MN1 Transcriptional activator MN1, Homo sapiens

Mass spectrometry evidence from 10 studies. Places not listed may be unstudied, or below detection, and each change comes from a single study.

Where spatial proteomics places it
- nucleus  NCI-H727 cells

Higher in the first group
- day 4 vs day 0 of neuronal differentiation — H9 human embryonic stem cells differentiating into induced neurons by NGN2 induction — 2.8x (n=2)
- day 6 vs day 0 of neuronal differentiation — H9 human embryonic stem cells differentiating into induced neurons by NGN2 induction — 3.3x (n=2)
- day 8 vs day 0 of neuronal differentiation — H9 human embryonic stem cells differentiating into induced neurons by NGN2 induction — 3.3x (n=2)
- day 10 vs day 0 of neuronal differentiation — H9 human embryonic stem cells differentiating into induced neurons by NGN2 induction — 3.9x (n=2)
- day 12 vs day 0 of neuronal differentiation — H9 human embryonic stem cells differentiating into induced neurons by NGN2 induction — 4.8x (n=2)
- day 120 vs day 40 in hSYN1::dTomato+ neurons — hSYN1::dTomato-positive cells FACS-sorted from telencephalic organoids grown from human H9 dual reporter stem cells — 2.1x (n=3)

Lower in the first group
- iPSC 201B7 vs parental dermal fibroblasts — human induced pluripotent stem cells 201B7 vs human dermal fibroblasts HDF1388 in culture — quantified only in Fibroblasts (n=3)

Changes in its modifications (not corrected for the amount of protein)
- K1178 acetylation (Q10571): HDAC3 knockout with catalytically inactive HDAC3 vs wild type — human HAP1 cells — 2.1x higher (n=3)
- K801 acetylation (Q10571): MS-275 (3 µM, 24 h) vs untreated — human HAP1 cells — 1.5x higher (n=3)
- K801 acetylation (Q10571): HDAC3 knockout with catalytically inactive HDAC3 vs wild type — human HAP1 cells — 2.7x higher (n=3)
- K857 acetylation (Q10571): MS-275 (3 µM, 24 h) vs untreated — human HAP1 cells — 1.3x lower (n=3)
- K857 acetylation (Q10571): HDAC3 knockout with catalytically inactive HDAC3 vs wild type — human HAP1 cells — 2.2x higher (n=3)
- S1007 phosphorylation (Q10571): 10% serum (10 min) vs untreated — human cardiac myocytes (HCM) in culture — 2.5x higher (n=4)
- S1007 phosphorylation (Q10571): 10% serum (10 min) vs untreated — human ML-1 cells — 1.6x higher (n=4)
- S1007 phosphorylation (Q10571): USP7 inhibitor (2 h) vs untreated — human retinal pigment epithelial cells — 1.3x higher (n=3)
- S1007 phosphorylation (Q10571): USP7 inhibitor (4 h) vs untreated — human retinal pigment epithelial cells — 1.4x higher (n=2)
- S1007 phosphorylation (Q10571): okadaic acid vs untreated — human retinal pigment epithelial cells — 1.3x lower (n=3)
- S1007 phosphorylation (Q10571): kinase-dead DYRK1A(K188R)-SFB vs wild-type DYRK1A-SFB overexpression — human RPE-1 retinal pigment epithelial cells — 1.9x lower (n=4)
- S1075 phosphorylation (Q10571): DYRK1B-SFB overexpression (doxycycline, 36 h) vs DYRK1B control line — human RPE1 epithelial cells — 3x higher (n=2)
- S1075 phosphorylation (Q10571): kinase-dead DYRK1A(K188R)-SFB vs wild-type DYRK1A-SFB overexpression — human RPE-1 retinal pigment epithelial cells — 2x lower (n=4)
- S1081 phosphorylation (Q10571): DYRK1B-SFB overexpression (doxycycline, 36 h) vs DYRK1B control line — human RPE1 epithelial cells — 1.8x higher (n=2)
- S1081 phosphorylation (Q10571): DYRK1A(WT)-SFB overexpression vs parental — human RPE-1 retinal pigment epithelial cells — 1.7x lower (n=4)
- S1081 phosphorylation (Q10571): 4 days vs 0 min of differentiation — human pluripotent stem cells differentiating into cerebral organoids — 1.4x higher (n=4)
- S1081 phosphorylation (Q10571): 8 days vs 0 min of differentiation — human pluripotent stem cells differentiating into cerebral organoids — 1.7x higher (n=4)
- S373 phosphorylation (Q10571): 10% serum (10 min) vs untreated — human ML-1 cells — 4.1x higher (n=4)
- S954 phosphorylation (Q10571): 10% serum (10 min) vs untreated — human cardiac myocytes (HCM) in culture — 2.2x lower (n=4)